C6T078, 60S ribosomal protein L35 in Glycine max

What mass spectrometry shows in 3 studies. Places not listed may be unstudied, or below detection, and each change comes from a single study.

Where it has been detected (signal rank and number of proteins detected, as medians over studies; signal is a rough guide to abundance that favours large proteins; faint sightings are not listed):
* alternative protein food	no. 1000 of 4300 (1 study)
* seed	no. 1300 of 3500 (1 study)
* leaf	no. 4400 of 7200 (1 study)